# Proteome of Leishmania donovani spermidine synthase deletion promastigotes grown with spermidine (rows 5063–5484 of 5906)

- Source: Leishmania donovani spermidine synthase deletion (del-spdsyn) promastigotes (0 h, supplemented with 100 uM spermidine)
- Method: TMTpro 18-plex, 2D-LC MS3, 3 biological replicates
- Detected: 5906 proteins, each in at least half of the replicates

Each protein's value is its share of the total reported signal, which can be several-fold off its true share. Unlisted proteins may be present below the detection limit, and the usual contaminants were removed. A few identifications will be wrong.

LDBPK_260510 (Uncharacterized protein): 5.7 ppm; LDBPK_120320 (Uncharacterized protein): 5.7 ppm; LDBPK_151610 (Radical SAM core domain-containing protein): 5.7 ppm; LDBPK_360380 (Uncharacterized protein): 5.7 ppm; LDBPK_321100 (Uncharacterized protein): 5.7 ppm; LDBPK_300480 (Uncharacterized protein): 5.6 ppm; LDBPK_281000 (Endonuclease/exonuclease/phosphatase-likeprotei n): 5.6 ppm; LDBPK_130590 (Kinesin, putative): 5.6 ppm; LDBPK_050660 (Nitroreductase-like protein): 5.6 ppm; LDBPK_131070 (Uncharacterized protein): 5.6 ppm; LDBPK_251810 (PORR domain-containing protein): 5.6 ppm; LDBPK_302000 (Intraflagellar transport (IFT) protein, putative): 5.6 ppm; LDBPK_281180 (ATP-grasp domain-containing protein): 5.6 ppm; LDBPK_311060 (SET domain-containing protein): 5.6 ppm; LDBPK_270410 (Uncharacterized protein): 5.6 ppm; LDBPK_352740 (Uncharacterized protein): 5.6 ppm; LDBPK_364370 (Uncharacterized protein): 5.5 ppm; LDBPK_171490 (Uncharacterized protein): 5.5 ppm; LDBPK_292050 (EF-hand domain-containing protein): 5.5 ppm; LDBPK_251080 (Uncharacterized protein): 5.5 ppm; LDBPK_090250 (Kinesin, putative): 5.5 ppm; LDBPK_352940 (SpoU_methylase domain-containing protein): 5.5 ppm; LDBPK_020120 (RING-type domain-containing protein): 5.5 ppm; LDBPK_302350 (Zinc-finger protein, conserved): 5.5 ppm; LDBPK_282440 (Histone acetyltransferase): 5.5 ppm; LDBPK_231260 (Uncharacterized protein): 5.5 ppm.
LDBPK_050330 (DNA replication licensing factor, putative): 5.5 ppm; LDBPK_100100 (PSP1 C-terminal domain-containing protein): 5.5 ppm; LDBPK_141430 (Uncharacterized protein): 5.4 ppm; LDBPK_191520 (Eukaryotic translation initiation factor-like protein): 5.4 ppm; LDBPK_330580 (Uncharacterized protein): 5.4 ppm; LDBPK_221140 (Uncharacterized protein): 5.4 ppm; LDBPK_330040 (Uncharacterized protein): 5.4 ppm; LDBPK_211770 (Vitamin B6 photo-protection and homoeostasis, putative): 5.4 ppm; LDBPK_365720 (Uncharacterized protein): 5.4 ppm; LDBPK_180100 (Uncharacterized protein): 5.4 ppm; LDBPK_090240 (Integral membrane protein): 5.4 ppm; LDBPK_180980 (Uncharacterized protein): 5.4 ppm; LDBPK_343070 (Uncharacterized protein): 5.4 ppm; LDBPK_270870 (Uncharacterized protein): 5.4 ppm; LDBPK_322000 (Uncharacterized protein): 5.4 ppm; LDBPK_240170 (ATPase domain protein, putative): 5.4 ppm; LDBPK_291930 (Folliculin domain-containing protein): 5.4 ppm; LDBPK_150160 (C3H1-type domain-containing protein): 5.3 ppm; LDBPK_220750 (EF-hand domain-containing protein): 5.3 ppm; LDBPK_366460 (Uncharacterized protein): 5.3 ppm; LDBPK_151280 (SET domain-containing protein): 5.3 ppm; LDBPK_010710 (PLAC8_family_putative/Pfam:PF04749): 5.3 ppm; LDBPK_260390 (Fe2OG dioxygenase domain-containing protein): 5.3 ppm; LDBPK_060660 (Protein kinase, putative): 5.3 ppm; LDBPK_310720 (Uncharacterized protein): 5.3 ppm; LDBPK_201600 (Rab-GAP TBC domain-containing protein): 5.3 ppm.
LDBPK_130900 (Uncharacterized protein): 5.3 ppm; LDBPK_324120 (Cyclic nucleotide-binding protein-like protein): 5.3 ppm; LDBPK_200590 (MORN repeat family protein): 5.3 ppm; LDBPK_320830 (Uncharacterized protein): 5.3 ppm; LDBPK_241780 (Ubiquitin-conjugating enzyme e2, putative): 5.3 ppm; LDBPK_311750 (Hypothetical_protein_conserved): 5.3 ppm; LDBPK_200470 (TFIIH basal transcription factor subunit): 5.3 ppm; LDBPK_280450 (Uncharacterized protein): 5.3 ppm; LDBPK_230630 (Oxidoreductase-like protein): 5.2 ppm; LDBPK_231300 (Probable methyltransferase BMT2 homolog): 5.2 ppm; LDBPK_302670 (Uncharacterized protein): 5.2 ppm; LDBPK_312920 (Uncharacterized protein): 5.2 ppm; LDBPK_240330 (GPI ethanolamine phosphate transferase 3): 5.2 ppm; LDBPK_080840 (Mitochondrial DNA polymerase beta-PAK, putative): 5.2 ppm; LDBPK_140940 (Uncharacterized protein): 5.2 ppm; LDBPK_321900 (Protein kinase, putative): 5.2 ppm; LDBPK_241880 (Short chain dehydrogenase/reductase, putative): 5.2 ppm; LDBPK_050300 (Phosphate carrier protein, mitochondrial-like protein): 5.2 ppm; LDBPK_282510 (Uncharacterized protein): 5.2 ppm; LDBPK_090590 (Uncharacterized protein): 5.1 ppm; LDBPK_101300 (Uncharacterized protein): 5.1 ppm; LDBPK_211080 (Uncharacterized protein): 5.1 ppm; LDBPK_160810 (Spermidine synthase): 5.1 ppm; LDBPK_344170 (Uncharacterized protein): 5.1 ppm; LDBPK_351330 (Uncharacterized protein): 5.1 ppm; LDBPK_231320 (Stealth_CR2 domain-containing protein): 5.1 ppm.
LDBPK_282390 (Cyclin dependent kinase-binding protein, putative): 5.1 ppm; LDBPK_251760 (Uncharacterized protein): 5.1 ppm; LDBPK_364710 (MTS domain-containing protein): 5.1 ppm; LDBPK_140590 (Uncharacterized protein): 5.1 ppm; LDBPK_312130 (Uncharacterized protein): 5.1 ppm; LDBPK_220280 (Uncharacterized protein): 5.1 ppm; LDBPK_230490 (Permease-like protein): 5.1 ppm; FEN1 (Flap endonuclease 1): 5.1 ppm; LDBPK_260060 (Uncharacterized protein): 5.1 ppm; LDBPK_080060 (Phosphoglycerate mutase protein, putative): 5.1 ppm; LDBPK_081130 (RING-type domain-containing protein): 5 ppm; LDBPK_060200 (PH-like domain-containing protein): 5 ppm; LDBPK_354350 (SAS-6_N domain-containing protein): 5 ppm; LDBPK_280910 (Uncharacterized protein): 5 ppm; LDBPK_331640 (Uncharacterized protein): 5 ppm; LDBPK_365220 (Delta tubulin, putative): 5 ppm; LDBPK_330990 (Uncharacterized protein): 5 ppm; LDBPK_020560 (TPR repeat family protein): 5 ppm; LDBPK_301190 (Uncharacterized protein): 5 ppm; LDBPK_291800 (Uncharacterized protein): 5 ppm; LDBPK_090670 (Uncharacterized protein): 5 ppm; LDBPK_340830 (Serine/threonine-protein phosphatase): 5 ppm; LDBPK_300290 (Uncharacterized protein): 5 ppm; LDBPK_352830 (Transporter-like protein): 5 ppm; LDBPK_170290 (BTB domain-containing protein): 5 ppm; LDBPK_100260 (Uncharacterized protein): 5 ppm.
LDBPK_331700 (Uncharacterized protein): 4.9 ppm; LDBPK_171330 (Uncharacterized protein): 4.9 ppm; LDBPK_051010 (Methyltransferase-like protein): 4.9 ppm; LDBPK_301140 (IQ calmodulin-binding motif family protein): 4.9 ppm; LDBPK_330050 (Uncharacterized protein): 4.9 ppm; LDBPK_321860 (Uncharacterized protein): 4.9 ppm; LDBPK_364650 (Asparaginase): 4.9 ppm; LDBPK_140140 (Histone acetyltransferase): 4.9 ppm; LDBPK_364230 (Zinc carboxypeptidase, putative): 4.9 ppm; LDBPK_250370 (Uncharacterized protein): 4.9 ppm; LDBPK_240410 (Uncharacterized protein): 4.9 ppm; LDBPK_341400 (Leucine Rich repeat family protein): 4.9 ppm; LDBPK_310380 (CRAL-TRIO domain-containing protein): 4.9 ppm; LDBPK_252460 (Uncharacterized protein): 4.9 ppm; LDBPK_040120 (Uncharacterized protein): 4.9 ppm; LDBPK_060970 (TLDc domain-containing protein): 4.9 ppm; LDBPK_060610 (Uncharacterized protein): 4.9 ppm; LDBPK_282800 (ADP-ribosylglycohydrolase family protein): 4.9 ppm; LDBPK_321520 (Non-specific serine/threonine protein kinase): 4.9 ppm; LDBPK_080880 (Uncharacterized protein): 4.9 ppm; LDBPK_020490 (Uncharacterized protein): 4.9 ppm; LDBPK_292600 (Protein kinase, putative): 4.9 ppm; LDBPK_361780 (Uncharacterized protein): 4.9 ppm; LDBPK_080730 (Tuzin, putative): 4.9 ppm; LDBPK_140360 (CW-type domain-containing protein): 4.9 ppm; LDBPK_342450 (RNA helicase): 4.9 ppm.
LDBPK_230200 (Uncharacterized protein): 4.8 ppm; LDBPK_361180 (Uncharacterized protein): 4.8 ppm; LDBPK_262570 (Uncharacterized protein): 4.8 ppm; LDBPK_321960 (Cation efflux protein transmembrane domain-containing protein): 4.8 ppm; LDBPK_310790 (Uncharacterized protein): 4.8 ppm; LDBPK_060240 (Uncharacterized protein): 4.8 ppm; LDBPK_020360 (Ubiquitin-conjugating enzyme e2, putative): 4.8 ppm; LDBPK_170430 (Qa-SNARE protein, putative): 4.8 ppm; LDBPK_221330 (Mitochondrial glycoprotein, putative): 4.8 ppm; LDBPK_090260 (Uncharacterized protein): 4.8 ppm; LDBPK_100930 (Uncharacterized protein): 4.8 ppm; LDBPK_280460 (Uncharacterized protein): 4.8 ppm; LDBPK_060420 (Uncharacterized protein): 4.8 ppm; LDBPK_190490 (Uncharacterized protein): 4.8 ppm; LDBPK_261540 (SNF2 family N-terminal domain/DEAD/DEAH box helicase/Ring finger domain/Zinc finger, C3HC4 type (RING finger)/Helicase conserved C-terminal domain containing protein, putative): 4.8 ppm; LDBPK_161360 (Uncharacterized protein): 4.8 ppm; LDBPK_260730 (RRM domain-containing protein): 4.8 ppm; LDBPK_301400 (Uncharacterized protein): 4.8 ppm; LDBPK_211210 (SET domain-containing protein): 4.8 ppm; LDBPK_020320 (Uncharacterized protein): 4.8 ppm; LDBPK_201110 (Uncharacterized protein): 4.8 ppm; LDBPK_170560 (Uncharacterized protein): 4.8 ppm; LDBPK_070600 (Cysteine peptidase B (CPB)): 4.8 ppm; LDBPK_010260 (Enkurin domain-containing protein): 4.8 ppm; LDBPK_321350 (Protein kinase domain-containing protein): 4.7 ppm; LDBPK_240840 (Inositol polyphosphate phosphatase, putative): 4.7 ppm.
LDBPK_180440 (Phosphatidic acid phosphatase, putative): 4.7 ppm; LDBPK_081070 (Uncharacterized protein): 4.7 ppm; LDBPK_050710 (CYC2-like cyclin, putative): 4.7 ppm; LDBPK_365850 (Uncharacterized protein): 4.7 ppm; LDBPK_342610 (Serine/threonine-protein phosphatase): 4.7 ppm; LDBPK_363680 (NADH-ubiquinone oxidoreductase complex I subunit, putative): 4.7 ppm; LDBPK_330490 (Uncharacterized protein): 4.7 ppm; LDBPK_250590 (Uncharacterized protein): 4.7 ppm; LDBPK_200430 (Calcineurin-like phosphoesterase domain-containing protein): 4.7 ppm; LDBPK_160750 (Uncharacterized protein): 4.7 ppm; LDBPK_330410 (Serine peptidase, putative): 4.7 ppm; LDBPK_241000 (Uncharacterized protein): 4.7 ppm; LDBPK_030020 (Uncharacterized protein): 4.6 ppm; LDBPK_322220 (Uncharacterized protein): 4.6 ppm; LDBPK_322880 (Rhodanese domain-containing protein): 4.6 ppm; LDBPK_070680 (Uncharacterized protein): 4.6 ppm; LDBPK_200910 (RNA editing complex protein MP90, putative): 4.6 ppm; LDBPK_250870 (PH domain-containing protein): 4.6 ppm; LDBPK_120390 (Bromo domain-containing protein): 4.6 ppm; LDBPK_252500 (Glutathionylspermidine synthase, putative): 4.6 ppm; LDBPK_364160 (Uncharacterized protein): 4.6 ppm; LDBPK_261740 (Uncharacterized protein): 4.6 ppm; LDBPK_050690 (Sperm-tail PG-rich repeat family protein): 4.6 ppm; LDBPK_040180 (Surface antigen-like protein): 4.6 ppm; LDBPK_150230 (DUF667 domain-containing protein): 4.5 ppm; LDBPK_191160 (Uncharacterized protein): 4.5 ppm.
LDBPK_282880 (Cytochrome oxidase assembly protein-like protein): 4.5 ppm; LDBPK_040740 (WASH_WAHD domain-containing protein): 4.5 ppm; LDBPK_260690 (Uncharacterized protein): 4.5 ppm; LDBPK_343310 (Uncharacterized protein): 4.5 ppm; LDBPK_366510 (Small G-protein, putative): 4.5 ppm; LDBPK_050290 (ARP2/3 complex 16kDa subunit, putative): 4.5 ppm; LDBPK_261140 (PseudoU_synth_2 domain-containing protein): 4.5 ppm; LDBPK_171250 (5'-3' exonuclease, putative): 4.5 ppm; LDBPK_241070 (Helicase-like protein, putative): 4.5 ppm; LDBPK_281770 (Uncharacterized protein): 4.4 ppm; LDBPK_312610 (EGF-like domain-containing protein): 4.4 ppm; LDBPK_333320 (Uncharacterized protein): 4.4 ppm; LDBPK_366260 (L6202.3-like protein): 4.4 ppm; LDBPK_281110 (Pentacotripeptide-repeat region of PRORP domain-containing protein): 4.4 ppm; LDBPK_352680 (Uncharacterized protein): 4.4 ppm; LDBPK_332110 (Uncharacterized protein): 4.4 ppm; LDBPK_030310 (Uncharacterized protein): 4.4 ppm; LDBPK_131560 (Uncharacterized protein): 4.4 ppm; LDBPK_091560 (J-binding protein 1): 4.4 ppm; LDBPK_320090 (Uncharacterized protein): 4.4 ppm; LDBPK_061280 (Cysteine dioxygenase): 4.3 ppm; LDBPK_050110 (Uncharacterized protein): 4.3 ppm; LDBPK_351360 (Uncharacterized protein): 4.3 ppm; LDBPK_281600 (Qa-SNARE protein): 4.3 ppm; LDBPK_354680 (Uncharacterized protein): 4.3 ppm; LDBPK_140120 (Hypothetical_protein_conserved): 4.3 ppm.
LDBPK_041030 (COPI associated protein, putative): 4.3 ppm; LDBPK_301670 (Hsp33 family protein): 4.3 ppm; LDBPK_130040 (Uncharacterized protein): 4.3 ppm; LDBPK_362200 (Streptococcal hemagglutinin-like protein): 4.3 ppm; LDBPK_010780 (Uncharacterized protein): 4.3 ppm; LDBPK_241830 (Uncharacterized protein): 4.3 ppm; LDBPK_361550 (Uncharacterized protein): 4.3 ppm; LDBPK_081120 (Uncharacterized protein): 4.3 ppm; LDBPK_130480 (Hypothetical_protein_conserved): 4.2 ppm; LDBPK_061260 (Uncharacterized protein): 4.2 ppm; LDBPK_010770 (Protein kinase, putative): 4.2 ppm; LDBPK_201160 (Protein YIF1): 4.2 ppm; LDBPK_010580 (Small nuclear ribonucleoprotein Prp3 C-terminal domain-containing protein): 4.2 ppm; LDBPK_220870 (MFS domain-containing protein): 4.2 ppm; LDBPK_311510 (Leucine Rich repeat family protein): 4.2 ppm; LDBPK_252070 (Protein kinase, putative): 4.2 ppm; LDBPK_080550 (Uncharacterized protein): 4.2 ppm; LDBPK_220010 (Uncharacterized protein): 4.2 ppm; LDBPK_050700 (Uncharacterized protein): 4.2 ppm; LDBPK_220770 (Protein kinase, putative): 4.2 ppm; LDBPK_171450 (CTP_transf_like domain-containing protein): 4.2 ppm; LDBPK_041010 (Chloride channel protein, putative): 4.2 ppm; LDBPK_251070 (Protein kinase domain family protein): 4.2 ppm; LDBPK_331550 (RRM domain-containing protein): 4.2 ppm; LDBPK_343570 (Uncharacterized protein): 4.2 ppm; LDBPK_221420 (Uncharacterized protein): 4.1 ppm.
LDBPK_361290 (PPM-type phosphatase domain-containing protein): 4.1 ppm; LDBPK_252380 (Uncharacterized protein): 4.1 ppm; LDBPK_250320 (BRCT domain-containing protein): 4.1 ppm; LDBPK_310400 (Uncharacterized protein): 4.1 ppm; LDBPK_151460 (RING-type domain-containing protein): 4.1 ppm; LDBPK_271910 (Rab-GAP TBC domain-containing protein): 4.1 ppm; LDBPK_366800 (Cop9 signalosome complex subunit): 4.1 ppm; LDBPK_331040 (Rhodanese domain-containing protein): 4.1 ppm; LDBPK_230360 (Uncharacterized protein): 4.1 ppm; LDBPK_191230 (Uncharacterized protein): 4.1 ppm; LDBPK_282730 (Uncharacterized protein): 4.1 ppm; LDBPK_352970 (Uncharacterized protein): 4.1 ppm; LDBPK_341910 (Protein kinase, putative): 4 ppm; LDBPK_201470 (Uncharacterized protein): 4 ppm; LDBPK_060780 (Haemolysin-III related family protein): 4 ppm; LDBPK_281950 (RanBP-type and C3HC4-type zinc finger-containing protein 1): 4 ppm; LDBPK_262110 (Protein kinase, putative): 4 ppm; LDBPK_355050 (Uncharacterized protein): 4 ppm; LDBPK_323650 (C2HC/C3H-type domain-containing protein): 4 ppm; LDBPK_353140 (J domain-containing protein): 4 ppm; LDBPK_180340 (Uncharacterized protein): 4 ppm; LDBPK_140900 (SNF2 family helicase-like protein, putative): 4 ppm; LDBPK_341000 (Rhodanese domain-containing protein): 4 ppm; LDBPK_353010 (UDENN domain-containing protein): 4 ppm; LDBPK_301590 (Papain-like cysteine peptidase (DUF1796)): 4 ppm; LDBPK_322900 (Uncharacterized protein): 4 ppm.
LDBPK_050440 (Hypothetical_protein_conserved): 4 ppm; LDBPK_343590 (Uncharacterized protein): 3.9 ppm; LDBPK_120080 (Kinetoplastid kinetochore protein 6): 3.9 ppm; LDBPK_362780 (Methyltransf_11 domain-containing protein): 3.9 ppm; LDBPK_341640 (Kinesin, putative): 3.9 ppm; LDBPK_343910 (J domain-containing protein): 3.9 ppm; LDBPK_201260 (DUF1935 domain-containing protein): 3.9 ppm; LDBPK_061270 (Uncharacterized protein): 3.9 ppm; LDBPK_331330 (Uncharacterized protein): 3.9 ppm; LDBPK_140320 (Amino acid permease, putative): 3.9 ppm; LDBPK_260680 (DAGKc domain-containing protein): 3.9 ppm; LDBPK_211910 (Guanine nucleotide-binding protein subunit beta-like protein): 3.9 ppm; LDBPK_350620 (Uncharacterized protein): 3.9 ppm; LDBPK_250280 (Uncharacterized protein): 3.8 ppm; LDBPK_261210 (BRCT domain-containing protein): 3.8 ppm; LDBPK_212110 (RNA uridylyltransferase): 3.8 ppm; LDBPK_367230 (Uncharacterized protein): 3.8 ppm; LDBPK_030570 (DNA repair helicase, putative): 3.8 ppm; LDBPK_061170 (Guanine nucleotide-binding protein subunit beta-like protein): 3.8 ppm; LDBPK_350960 (Uncharacterized protein): 3.8 ppm; LDBPK_060290 (Ribonuclease H1, putative): 3.8 ppm; LDBPK_360420 (Uncharacterized protein): 3.8 ppm; LDBPK_363340 (Uncharacterized protein): 3.8 ppm; LDBPK_352370 (Protein kinase, putative): 3.8 ppm; LDBPK_362160 (Alpha-1,3-mannosyltransferase, putative): 3.8 ppm; LDBPK_161090 (Stealth_CR3 domain-containing protein): 3.8 ppm.
LDBPK_150100 (Uncharacterized protein): 3.8 ppm; LDBPK_310320 (CRAL-TRIO domain-containing protein): 3.8 ppm; LDBPK_321680 (Uncharacterized protein): 3.8 ppm; LDBPK_342890 (Mitochondrial carrier protein-like protein): 3.8 ppm; LDBPK_270010 (Uncharacterized protein): 3.8 ppm; LDBPK_303800 (Ribosomal P protein AGP2beta-1, putative): 3.8 ppm; LDBPK_320670 (Phosphatase, putative): 3.8 ppm; LDBPK_281280 (AN1-type domain-containing protein): 3.7 ppm; LDBPK_110530 (Glycosyltransferase 61 catalytic domain-containing protein): 3.7 ppm; LDBPK_311990 (Uncharacterized protein): 3.7 ppm; LDBPK_283080 (Uncharacterized protein): 3.7 ppm; LDBPK_342170 (Uncharacterized protein): 3.7 ppm; LDBPK_020510 (Uncharacterized protein): 3.7 ppm; LDBPK_091270 (RING-type domain-containing protein): 3.7 ppm; LDBPK_331370 (ABC transporter, putative): 3.7 ppm; LDBPK_333140 (Uncharacterized protein): 3.7 ppm; LDBPK_322090 (18S rRNA aminocarboxypropyltransferase): 3.7 ppm; LDBPK_291060 (Kinesin, putative): 3.7 ppm; LDBPK_140060 (ADP-ribosylation factor family, putative): 3.7 ppm; LDBPK_250250 (Kinesin): 3.7 ppm; LDBPK_180370 (Tubulin--tyrosine ligase-like protein 9): 3.7 ppm; LDBPK_251690 (diacylglycerol O-acyltransferase): 3.7 ppm; LDBPK_342460 (Phospholipid-transporting ATPase-like protein): 3.7 ppm; LDBPK_333200 (ABC transporter family-like protein): 3.6 ppm; LDBPK_313100 (Uncharacterized protein): 3.6 ppm; LDBPK_260920 (Mcp5_PH domain-containing protein): 3.6 ppm.
LDBPK_190730 (Methyltransf_12 domain-containing protein): 3.6 ppm; LDBPK_353820 (Enriched in surface-labeled proteome protein 9): 3.6 ppm; LDBPK_332730 (Uncharacterized protein): 3.6 ppm; LDBPK_040240 (RNA pseudouridylate synthase-like protein): 3.6 ppm; LDBPK_120820 (RING-type domain-containing protein): 3.6 ppm; LDBPK_220005 (SET domain-containing protein): 3.6 ppm; LDBPK_301050 (Uncharacterized protein): 3.6 ppm; LDBPK_351630 (EF-hand domain-containing protein): 3.6 ppm; LDBPK_050670 (Uncharacterized protein): 3.6 ppm; LDBPK_211500 (Leucine Rich repeat family protein): 3.6 ppm; LDBPK_301580 (Protein kinase, putative): 3.5 ppm; LDBPK_303200 (Uncharacterized protein): 3.5 ppm; LDBPK_101150 (Uncharacterized protein): 3.5 ppm; LDBPK_352020 (EF-hand domain-containing protein): 3.5 ppm; LDBPK_351040 (C3H1-type domain-containing protein): 3.5 ppm; LDBPK_341870 (Uncharacterized protein): 3.5 ppm; EXTRA_0001 ([Neomycin] Phosphotransferase sequence from SR translation [1-795]): 3.5 ppm; LDBPK_210280 (Calmodulin-like protein): 3.5 ppm; LDBPK_120830 (Puromycin-sensitive aminopeptidase-like protein): 3.5 ppm; LDBPK_111290 (Uncharacterized protein): 3.5 ppm; LDBPK_355350 (Uncharacterized protein): 3.5 ppm; LDBPK_301620 (Actin-like protein): 3.5 ppm; LDBPK_330560 (Nfu_N domain-containing protein): 3.4 ppm; LDBPK_160620 (Uncharacterized protein): 3.4 ppm; LDBPK_081000 (Histone deacetylase, putative): 3.4 ppm; LDBPK_201120 (MORN repeat family protein): 3.4 ppm.
LDBPK_200180 (Uncharacterized protein): 3.4 ppm; LDBPK_070890 (J domain-containing protein): 3.4 ppm; LDBPK_200460 (Cell cycle checkpoint protein RAD1-like, putative): 3.4 ppm; LDBPK_220580 (Uncharacterized protein): 3.4 ppm; LDBPK_290670 (zf-C2HE domain-containing protein): 3.4 ppm; LDBPK_354320 (Ubiquinone biosynthesis O-methyltransferase, mitochondrial): 3.4 ppm; LDBPK_231810 (BRCT domain-containing protein): 3.4 ppm; LDBPK_050870 (Uncharacterized protein): 3.4 ppm; LDBPK_271060 (Protein phosphatase): 3.4 ppm; LDBPK_302180 (RBR-type E3 ubiquitin transferase): 3.4 ppm; LDBPK_050120 (Uncharacterized protein): 3.4 ppm; LDBPK_130920 (Uncharacterized protein): 3.4 ppm; LDBPK_100880 (Protein kinase, putative): 3.4 ppm; LDBPK_181260 (Ttaggg binding factor): 3.4 ppm; LDBPK_365190 (START domain-containing protein): 3.4 ppm; LDBPK_231380 (Uncharacterized protein): 3.3 ppm; LDBPK_280630 (Uncharacterized protein): 3.3 ppm; LDBPK_230990 (SET domain-containing protein): 3.3 ppm; LDBPK_181560 (RING-type domain-containing protein): 3.3 ppm; LDBPK_220050 (EF-hand domain-containing protein): 3.3 ppm; LDBPK_321950 (Uncharacterized protein): 3.3 ppm; LDBPK_230320 (RING-type domain-containing protein): 3.3 ppm; LDBPK_100120 (DEAD/DEAH box helicase, putative): 3.3 ppm; LDBPK_151300b (IQ calmodulin-binding motif family protein): 3.3 ppm; LDBPK_280270 (Uncharacterized protein): 3.3 ppm; LDBPK_362370 (GCP_N_terminal domain-containing protein): 3.3 ppm.
LDBPK_131060 (Calmodulin, putative): 3.3 ppm; LDBPK_320030 (C3H1-type domain-containing protein): 3.2 ppm; LDBPK_210260 (Major vault protein-like protein): 3.2 ppm; LDBPK_364060 (Uncharacterized protein): 3.2 ppm; LDBPK_131140 (TPK_B1_binding domain-containing protein): 3.2 ppm; LDBPK_270570 (UBA domain-containing protein): 3.2 ppm; LDBPK_301280 (AAA_28 domain-containing protein): 3.2 ppm; LDBPK_160800 (Membrane transport family protein): 3.2 ppm; LDBPK_151420 (Papain-like cysteine peptidase (DUF1796), putative): 3.2 ppm; LDBPK_210290 (Actin-like protein, putative): 3.2 ppm; LDBPK_320210 (Uncharacterized protein): 3.2 ppm; LDBPK_352300 (Autophagy-related protein 2): 3.2 ppm; LDBPK_091090 (Uncharacterized protein): 3.2 ppm; LDBPK_220240 (Uncharacterized protein): 3.2 ppm; LDBPK_080040 (Uncharacterized protein): 3.2 ppm; LDBPK_320970 (V-type proton ATPase subunit a): 3.2 ppm; LDBPK_351860 (Uncharacterized protein): 3.2 ppm; LDBPK_170600 (AAA domain-containing protein): 3.1 ppm; LDBPK_364150 (Uncharacterized protein): 3.1 ppm; LDBPK_170220 (Uncharacterized protein): 3.1 ppm; LDBPK_080150 (DNA repair protein, putative): 3.1 ppm; LDBPK_360840 (Calpain catalytic domain-containing protein): 3.1 ppm; LDBPK_301900 (Uncharacterized protein): 3.1 ppm; LDBPK_301930 (Uncharacterized protein): 3.1 ppm; LDBPK_010600 (Uncharacterized protein): 3.1 ppm; LDBPK_341430 (Uncharacterized protein): 3.1 ppm.
LDBPK_291610 (Nodulin-like family protein): 3.1 ppm; LDBPK_320640 (Uncharacterized protein): 3.1 ppm; LDBPK_363720 (Squalene/phytoene synthase family protein): 3.1 ppm; LDBPK_180900 (Glycosyltransferase, putative): 3.1 ppm; LDBPK_030110 (Uncharacterized protein): 3.1 ppm; LDBPK_160790 (Chitinase): 3.1 ppm; LDBPK_091080 (LEM3 (Ligand-effect modulator 3) family / CDC50 family protein): 3.1 ppm; LDBPK_040970 (Uncharacterized protein): 3.1 ppm; LDBPK_040340 (MYND-type domain-containing protein): 3.1 ppm; LDBPK_351170 (Dolichyl-diphosphooligosaccharide--protein glycotransferase): 3.1 ppm; LDBPK_044320 (PIPK domain-containing protein): 3.1 ppm; LDBPK_283220 (Uncharacterized protein): 3.1 ppm; LDBPK_262220 (Uncharacterized protein): 3 ppm; LDBPK_365560 (Uncharacterized protein): 3 ppm; LDBPK_323560 (Lipase_3 domain-containing protein): 3 ppm; LDBPK_363160 (Glutathione peroxidase): 3 ppm; LDBPK_030920 (Uncharacterized protein): 3 ppm; LDBPK_280580 (DNA repair protein RAD51 homolog): 3 ppm; LDBPK_200900 (Transcription elongation factor 1 domain-containing protein): 3 ppm; LDBPK_333150 (Uncharacterized protein): 3 ppm; LDBPK_320800 (Cyclin 9, putative): 3 ppm; LDBPK_303760 (Uncharacterized protein): 3 ppm; LDBPK_181020 (Uncharacterized protein): 3 ppm; LDBPK_040870 (Uncharacterized protein): 3 ppm; LDBPK_170420 (EF-hand domain-containing protein): 3 ppm; LDBPK_366940 (Uncharacterized protein): 3 ppm.
LDBPK_344030 (Uncharacterized protein): 2.9 ppm; LDBPK_361760 (Uncharacterized protein): 2.9 ppm; LDBPK_250880 (Uncharacterized protein): 2.9 ppm; LDBPK_354430 (DNA polymerase epsilon catalytic subunit): 2.9 ppm; LDBPK_090220 (Uncharacterized protein): 2.9 ppm; LDBPK_171440 (Uncharacterized protein): 2.9 ppm.